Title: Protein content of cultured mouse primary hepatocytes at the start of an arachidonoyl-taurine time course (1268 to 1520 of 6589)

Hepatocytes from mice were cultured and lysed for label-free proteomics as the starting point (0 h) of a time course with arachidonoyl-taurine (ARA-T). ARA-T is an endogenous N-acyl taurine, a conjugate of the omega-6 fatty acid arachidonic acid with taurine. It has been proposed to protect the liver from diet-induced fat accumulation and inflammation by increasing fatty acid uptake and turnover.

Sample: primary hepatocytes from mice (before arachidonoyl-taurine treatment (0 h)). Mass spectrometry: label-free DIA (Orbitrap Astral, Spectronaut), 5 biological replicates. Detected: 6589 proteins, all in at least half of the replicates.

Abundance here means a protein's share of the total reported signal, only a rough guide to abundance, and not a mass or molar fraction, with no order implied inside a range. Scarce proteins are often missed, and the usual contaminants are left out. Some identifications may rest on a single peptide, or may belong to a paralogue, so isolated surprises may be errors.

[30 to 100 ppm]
Gene	Name
Abca6	ATP-binding cassette sub-family A member 6
Abhd2	Monoacylglycerol lipase ABHD2
Acot9	Acyl-coenzyme A thioesterase 9, mitochondrial
Adgrg7	Adhesion G-protein coupled receptor G7
Afdn	Afadin
Afg3l1	Mitochondrial inner membrane m-AAA protease component AFG3L1
Ahsg	Alpha-2-HS-glycoprotein
Akr1c14	3-alpha-hydroxysteroid dehydrogenase type 1
Ambp	Protein AMBP
Ank2	Ankyrin-2
Anp32a	Acidic leucine-rich nuclear phosphoprotein 32 family member A
Anxa7	Annexin A7
Ap2s1	AP-2 complex subunit sigma
Api5	Apoptosis inhibitor 5
Apoa2	Apolipoprotein A-II
Apob	Apolipoprotein B-100
Aqp1	Aquaporin-1
Arf6	ADP-ribosylation factor 6
Arglu1	Arginine and glutamate-rich protein 1
Arl8b	ADP-ribosylation factor-like protein 8B
Arpc1b	Actin-related protein 2/3 complex subunit 1B
Arpc2	Actin-related protein 2/3 complex subunit 2
Asgr2	Asialoglycoprotein receptor 2
Atp13a1	Endoplasmic reticulum transmembrane helix translocase
Atp2b1	Plasma membrane calcium-transporting ATPase 1
Atp6v1e1	V-type proton ATPase subunit E 1
Bche	Cholinesterase
Blvrb	Flavin reductase (NADPH)
Bnip1	Vesicle transport protein SEC20
C4b	Complement C4-B
Caprin1	Caprin-1
Cbx1	Chromobox protein homolog 1
Ccar1	Cell division cycle and apoptosis regulator protein 1
Ccar2	Cell cycle and apoptosis regulator protein 2
Cd14	Monocyte differentiation antigen CD14
Cd164	Sialomucin core protein 24
Cdh2	Cadherin-2
Cdk5rap3	CDK5 regulatory subunit-associated protein 3
Ces1e	Carboxylesterase 1E
Cfb	Complement factor B
Cldn3	Claudin-3
Clptm1	Putative lipid scramblase CLPTM1
Cmbl	Carboxymethylenebutenolidase homolog
Cmc2	COX assembly mitochondrial protein 2 homolog
Cmpk1	UMP-CMP kinase
Cnbp	CCHC-type zinc finger nucleic acid binding protein
Cnpy3	Protein canopy homolog 3
Coa7	Cytochrome c oxidase assembly factor 7
Col6a1	Collagen alpha-1(VI) chain
Coq8b	Atypical kinase COQ8B, mitochondrial
Cpsf6	Cleavage and polyadenylation specificity factor subunit 6
Creld1	Protein disulfide isomerase Creld1
Creld2	Protein disulfide isomerase Creld2
Csnk2a1	Casein kinase II subunit alpha
Cstb	Cystatin-B
Dars1	Aspartate--tRNA ligase, cytoplasmic
Ddb1	DNA damage-binding protein 1
Dhcr24	Delta(24)-sterol reductase
Dhx15	ATP-dependent RNA helicase DHX15
Dpm1	Dolichol-phosphate mannosyltransferase subunit 1
Dsp	Desmoplakin
Dynll2	Dynein light chain 2, cytoplasmic
Echdc1	Ethylmalonyl-CoA decarboxylase
Ecsit	Evolutionarily conserved signaling intermediate in Toll pathway, mitochondrial
Eea1	Early endosome antigen 1
Eif3a	Eukaryotic translation initiation factor 3 subunit A
Eif3g	Eukaryotic translation initiation factor 3 subunit G
Eif4a2	Eukaryotic initiation factor 4A-II
Eif4g1	Eukaryotic translation initiation factor 4 gamma 1
Eif6	Eukaryotic translation initiation factor 6
Emc1	ER membrane protein complex subunit 1
Emc2	ER membrane protein complex subunit 2
Eprs1	Bifunctional glutamate/proline--tRNA ligase
Esam	Endothelial cell-selective adhesion molecule
F11r	Junctional adhesion molecule A
F5	Coagulation factor V
Fam210a	Protein FAM210A
Farsb	Phenylalanine--tRNA ligase beta subunit
Fgl1	Fibrinogen-like protein 1
Fkbp11	Peptidyl-prolyl cis-trans isomerase FKBP11
Flot1	Flotillin-1
Gadd45gip1	Large ribosomal subunit protein mL64
Gcsh	Glycine cleavage system H protein, mitochondrial
Gfm2	Ribosome-releasing factor 2, mitochondrial
Glg1	Golgi apparatus protein 1
Gm56451	Predicted gene, 56451
Gna11	Guanine nucleotide-binding protein subunit alpha-11
Gns	N-acetylglucosamine-6-sulfatase
Golga2	Golgin subfamily A member 2
Golim4	Golgi integral membrane protein 4
Gorasp2	Golgi reassembly-stacking protein 2
Gpx4	Phospholipid hydroperoxide glutathione peroxidase GPX4
Gstt3	Glutathione S-transferase theta-3
H2-Q10	H-2 class I histocompatibility antigen, Q10 alpha chain
H2ax	Histone H2AX
Hacd2	Very-long-chain (3R)-3-hydroxyacyl-CoA dehydratase 2
Hax1	HCLS1-associated protein X-1
Hexb	Beta-hexosaminidase subunit beta
Higd1a	HIG1 domain family member 1A, mitochondrial
Hnrnph2	Heterogeneous nuclear ribonucleoprotein H2
Hnrnpul1	Heterogeneous nuclear ribonucleoprotein U-like protein 1
Hsd17b11	Estradiol 17-beta-dehydrogenase 11
Hsd3b3	3 beta-hydroxysteroid dehydrogenase/Delta 5-->4-isomerase type 3
Hspa13	Heat shock 70 kDa protein 13
Ide	Insulin-degrading enzyme
Ifi35	Interferon-induced 35 kDa protein homolog
Igfbp1	Insulin-like growth factor-binding protein 1
Igfbp2	Insulin-like growth factor-binding protein 2
Ints12	Integrator complex subunit 12
Isoc2b	Isochorismatase domain-containing protein 2B
Itga1	Integrin alpha-1
Kars1	Lysine--tRNA ligase
Larp4	La-related protein 4
Lbr	Delta(14)-sterol reductase LBR
Lipa	Lysosomal acid lipase/cholesteryl ester hydrolase
Lonp2	Lon protease homolog 2, peroxisomal
Lrrc8d	Volume-regulated anion channel subunit LRRC8D
Maip1	m-AAA protease-interacting protein 1, mitochondrial
Man2b2	Epididymis-specific alpha-mannosidase
Mbl1	Mannose-binding protein A
Mbnl1	Muscleblind-like protein 1
Mcu	Calcium uniporter protein, mitochondrial
Mettl26	Methyltransferase-like 26
Mgat2	Alpha-1,6-mannosyl-glycoprotein 2-beta-N-acetylglucosaminyltransferase
Mrpl13	Large ribosomal subunit protein uL13m
Mrpl24	Large ribosomal subunit protein uL24m
Mrpl41	Large ribosomal subunit protein mL41
Mrpl43	Large ribosomal subunit protein mL43
Mrpl46	Large ribosomal subunit protein mL46
Mrpl50	Large ribosomal subunit protein mL50
Mrps15	Small ribosomal subunit protein uS15m
Mrps27	Small ribosomal subunit protein mS27
Mrps28	Small ribosomal subunit protein bS1m
Mrps35	Small ribosomal subunit protein mS35
Mta2	Metastasis-associated protein MTA2
Mup13	Major urinary protein 13
Mvp	Major vault protein
Nags	N-acetylglutamate synthase, mitochondrial
Ndrg1	Protein NDRG1
Npc1	NPC intracellular cholesterol transporter 1
Nt5e	5'-nucleotidase
Nubpl	Iron-sulfur cluster transfer protein NUBPL
Nudt21	Cleavage and polyadenylation specificity factor subunit 5
Nup210	Nuclear pore membrane glycoprotein 210
Nup50	Nuclear pore complex protein Nup50
Opa3	Optic atrophy 3 protein homolog
Orm2	Alpha-1-acid glycoprotein 2
P2rx4	P2X purinoceptor 4
Pabpc4	Polyadenylate-binding protein
Paqr9	Membrane progesterone receptor epsilon
Pcdha10	Protocadherin alpha-10
Pdk1	[Pyruvate dehydrogenase (acetyl-transferring)] kinase isozyme 1, mitochondrial
Pdk2	[Pyruvate dehydrogenase (acetyl-transferring)] kinase isozyme 2, mitochondrial
Pdlim1	PDZ and LIM domain protein 1
Pex6	Peroxisomal ATPase PEX6
Pgm1	Phosphoglucomutase-1
Phf5a	PHD finger-like domain-containing protein 5A
Pigr	Polymeric immunoglobulin receptor
Pkm	Pyruvate kinase PKM
Pla2g12b	Group XIIB secretory phospholipase A2-like protein
Plbd1	Phospholipase B-like 1
Plbd2	Putative phospholipase B-like 2
Pml	Protein PML
Pnn	Pinin
Pnpo	Pyridoxine-5'-phosphate oxidase
Ppp1ca	Serine/threonine-protein phosphatase PP1-alpha catalytic subunit
Ppp1cb	Serine/threonine-protein phosphatase PP1-beta catalytic subunit
Ppp1r21	Protein phosphatase 1 regulatory subunit 21
Ppp2r1a	Serine/threonine-protein phosphatase 2A 65 kDa regulatory subunit A alpha isoform
Prdx2	Peroxiredoxin-2
Prpf40a	Pre-mRNA-processing factor 40 homolog A
Prpf6	Pre-mRNA-processing factor 6
Psmb4	Proteasome subunit beta type-4
Psmb7	Proteasome subunit beta type-7
Psmc1	26S proteasome regulatory subunit 4
Psmc2	26S proteasome regulatory subunit 7
Psmc4	26S proteasome regulatory subunit 6B
Psmc6	26S proteasome regulatory subunit 10B
Psmd11	26S proteasome non-ATPase regulatory subunit 11
Psmd13	26S proteasome non-ATPase regulatory subunit 13
Psmd2	26S proteasome non-ATPase regulatory subunit 2
Psmd4	26S proteasome non-ATPase regulatory subunit 4
Ptcd3	Small ribosomal subunit protein mS39
Ptges3	Prostaglandin E synthase 3
Pura	Transcriptional activator protein Pur-alpha
Purb	Transcriptional regulator protein Pur-beta
Pvr	Poliovirus receptor
Rabl3	Rab-like protein 3
Ranbp2	E3 SUMO-protein ligase RanBP2
Rangap1	Ran GTPase-activating protein 1
Rars1	Arginine--tRNA ligase, cytoplasmic
Rbm25	RNA-binding protein 25
Rbm39	RNA-binding protein 39
Rbp4	Retinol-binding protein 4
Rcc1	Regulator of chromosome condensation
Ret	Proto-oncogene tyrosine-protein kinase receptor Ret
Rexo2	Oligoribonuclease, mitochondrial
Rpl35	Large ribosomal subunit protein uL29
Rpl36a	Large ribosomal subunit protein eL42
Rpl39	Large ribosomal subunit protein eL39
Rps29	Small ribosomal subunit protein uS14
Rtcb	RNA-splicing ligase RtcB homolog
Rtn4ip1	NAD(P)H oxidoreductase RTN4IP1, mitochondrial
Ruvbl1	RuvB-like 1
Scfd1	Sec1 family domain-containing protein 1
Sco1	Protein SCO1 homolog, mitochondrial
Sdc1	Syndecan-1
Sec11a	Signal peptidase complex catalytic subunit SEC11A
Sec62	Translocation protein SEC62
Serpina3n	Serine protease inhibitor A3N
Sfxn5	Sideroflexin-5
Slc16a1	Monocarboxylate transporter 1
Slc16a10	Monocarboxylate transporter 10
Slc29a1	Equilibrative nucleoside transporter 1
Slc39a7	Zinc transporter SLC39A7
Slc67a1	Solute carrier family 22 member 18
Slc6a13	Sodium- and chloride-dependent GABA transporter 2
Slco1a1	Solute carrier organic anion transporter family member 1A1
Snrnp40	U5 small nuclear ribonucleoprotein 40 kDa protein
Snrpa	U1 small nuclear ribonucleoprotein A
Snrpc	U1 small nuclear ribonucleoprotein C
Son	Protein SON
Spcs3	Signal peptidase complex subunit 3
Srp54	Signal recognition particle subunit SRP54
Srp68	Signal recognition particle subunit SRP68
Srpra	Signal recognition particle receptor subunit alpha
Ssb	Lupus La protein homolog
St13	Hsc70-interacting protein
Stard10	START domain-containing protein 10
Stim1	Stromal interaction molecule 1
Stx4	Syntaxin-4
Sumo1	Small ubiquitin-related modifier 1
Sumo3	Small ubiquitin-related modifier 3
Surf1	Surfeit locus protein 1
Surf4	Surfeit locus protein 4
Taco1	Translational activator of cytochrome c oxidase 1
Tbl2	Transducin beta-like protein 2
Tcirg1	V-type proton ATPase subunit a
Tgoln1	Trans-Golgi network integral membrane protein 1
Tjp1	Tight junction protein 1
Tjp2	Tight junction protein 2
Tmem135	Transmembrane protein 135
Tmem43	Transmembrane protein 43
Tomm20	Mitochondrial import receptor subunit TOM20 homolog
Tomm5	Mitochondrial import receptor subunit TOM5 homolog
Tubb2a	Tubulin beta-2A chain
Ubxn4	UBX domain-containing protein 4
Uqcr11	Cytochrome b-c1 complex subunit 10
Utrn	Utrophin
Wdr1	WD repeat-containing protein 1
Xrn2	5'-3' exoribonuclease 2
Yars2	Tyrosine--tRNA ligase, mitochondrial
Yme1l1	ATP-dependent zinc metalloprotease YME1L1